Lipid species detected in cultured mouse OT-I CD8+ T cells in standard RPMI (positive-mode LC-MS) (rows 1–183 of 366)

Splenocytes from OT-I mice, whose CD8+ T cells carry a transgenic receptor for the ovalbumin peptide SIINFEKL, were activated with that peptide and IL-2 and then expanded in RPMI with IL-2. They were harvested on day 7. These cells are the untreated reference for an experiment testing metabolites enriched in tumour interstitial fluid. Lipids were extracted with methyl-tert-butyl ether and measured by reversed-phase LC-MS/MS in positive ion mode.

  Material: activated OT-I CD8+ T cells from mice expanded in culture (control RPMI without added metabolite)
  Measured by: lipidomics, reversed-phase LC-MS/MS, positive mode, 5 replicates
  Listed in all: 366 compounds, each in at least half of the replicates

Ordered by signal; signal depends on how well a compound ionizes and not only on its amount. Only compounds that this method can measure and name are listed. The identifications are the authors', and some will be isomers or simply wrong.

  PC 18:1_18:1
  PC 16:0_18:1
  PC 16:0_18:2
  PC 16:1_18:1
  PC 16:0_16:1
  PC 18:0_18:1
  PC O-34:1
  PC 16:0_16:0
  PC O-18:1_18:1
  PC 14:0_16:0
  PC 18:1_20:3
  PC O-16:0_18:2
  PC O-16:0_16:0
  PC 15:0_18:1
  TG 16:0_16:0_18:1
  PC O-32:1
  TG 16:0_18:1_18:1
  SM 34:1;O2
  PC O-18:0_18:1
  PC 18:1_20:1
  PC 14:0_18:2
  PC O-36:3
  PC 16:0_18:0
  PC 18:1_20:4
  TG 16:0_18:0_18:1
  TG 16:0_16:1_18:1
  TG 14:0_16:0_18:1
  PC O-18:1_20:4
  PC 15:0_16:0
  TG 16:1_18:1_20:1
  SM 42:2;O2
  PC 16:0_20:4
  TG 16:0_16:0_22:5
  PC O-36:4
  PC 18:0_20:4
  TG 14:0_16:0_18:0
  PC 17:0_18:1
  TG 34:1_22:5
  PC 18:0_20:3
  PC 16:0_22:6
  PC 17:1_18:1
  TG 18:0_18:1_18:1
  PC O-18:0_16:0
  PC 18:1_22:6
  TG 16:1_18:1_18:1
  PE 16:0_18:1
  TG 16:0_17:0_18:1
  HexCer 18:1;O2/24:0
  PC O-38:6
  PC O-38:4
  SM 36:1;O2
  PC 18:1_22:5
  PC 30:1
  HexCer 42:4;O2
  PC O-31:0
  PC O-17:0_18:1
  TG 16:0_18:1_20:3
  PE P-16:0_22:6
  TG 16:0_16:0_18:0
  TG 17:1_18:0_18:1
  TG 14:0_16:0_16:0
  TG O-18:0_16:0_22:6
  PC 18:0_22:5
  PC 20:5_20:0
  PC 18:1_19:1
  PE P-16:0_20:4
  TG 16:0_18:1_22:6
  PC O-18:0_20:4
  PC 38:1
  PE P-16:0_22:5
  Cer 18:2;O/16:0
  SM 42:1;O2
  Sphinganine 19:0
  PE 18:0_18:1
  PC 18:0_22:6
  PE 20:4_18:0
  Cer 18:1;O2/24:0
  PC 14:0_14:0
  PC O-33:1
  PC 20:1_20:3
  PC 40:1
  PC 18:1_20:5
  PC 16:1_18:2
  SM 34:2;O2
  TG 18:1_18:1_20:2
  PC O-20:5_18:0
  SM 42:3;O2
  TG 14:0_16:1_18:1
  PC O-18:1_22:6
  TG 14:0_16:0_16:1
  PC O-18:0_20:3
  PC O-18:0_22:6
  PC O-18:0_22:5
  PE 18:1_18:1
  PC 18:1_22:1
  TG 14:0_16:0_22:5
  TG 16:0_18:1_22:4
  TG 14:0_18:1_18:2
  TG 18:0_18:1_22:6
  TG 16:0_16:0_20:4
  TG 14:0_17:1_18:1
  Cer 18:2;O/22:0
  PE P-18:0_22:5
  TG 18:0_18:0_18:1
  SM 34:0;O2
  PC 18:1_26:1
  PC O-38:1
  PE P-18:1_22:6
  LPC 18:0
  TG 16:0_17:1_18:1
  TG 16:0_16:0_22:6
  TG 14:0_17:0_18:1
  SM 33:1;O2
  PC 24:0_18:1
  PC O-18:3_18:0
  PC 16:0_20:5
  TG 14:0_16:0_17:0
  PE O-36:1
  SM 40:1;O2
  Cer 18:2;O/24:0
  TG 18:1_18:1_19:1
  Cer 18:0;O2/22:0
  PC 37:1
  LPC 16:0
  TG 16:0_18:1_22:5
  PE 20:4_18:1
  PC 18:1_19:2
  PC 14:0_17:1
  Cer 18:0;O2/24:0
  SM 41:2;O2
  TG 14:0_14:0_16:0
  TG 18:1_18:2_22:6
  Cer 18:0;O2/16:0
  PC 33:0
  Coenzyme Q9
  TG O-18:1_16:0_16:0
  PE 18:0_22:6
  TG 16:0_18:0_18:0
  PE P-16:0_22:4
  TG 18:0_18:0_22:6
  PC 18:1_24:1
  TG 18:0_18:1_22:5
  PE 22:6_18:1
  PE P-16:0_20:5
  PC 36:0
  Cer 18:3;O/24:0
  PE 18:1_18:2
  TG 18:0_18:1_19:1
  TG 17:1_18:1_18:1
  LPC 18:1
  PC 33:2
  SM 44:4;O2
  TG 18:0_18:1_20:1
  PC 36:5
  PE 18:0_22:5
  Hex2Cer 18:1;O2/16:0
  PC O-36:0
  TG 14:0_18:1_22:5
  TG 18:1_20:1_22:6
  Cer 18:2;O/24:1
  CAR 16:0
  TG 17:1_18:1_18:2
  Cer 18:0;O2/24:1
  PE 18:0_18:2
  TG 14:0_18:1_22:6
  PE P-18:0_20:5
  TG O-36:2_22:5
  PC O-40:4
  TG 18:1_20:1_22:5
  PC O-35:2
  PE 16:0_20:4
  Cer 18:2;O/20:0
  PC 14:0_15:0
  PE O-20:2_20:4
  PE 20:5_18:0
  SM 32:1;O2
  Cer 18:2;O/18:0
  PC 40:4
  PC O-33:0
  TG 14:0_16:0_17:1
  PC 18:1_21:1
  Hex2Cer 18:1;O2/24:1
  PE O-18:0_22:5

Phosphatidylcholines dominate the signal, with oleoyl- and palmitoyl-containing species such as PC 18:1_18:1 and PC 16:0_18:1 at the top. Triacylglycerols, sphingomyelins and ether-linked PC species follow. Positive-mode response differs between lipid classes, so rank across classes is not a direct measure of relative amount.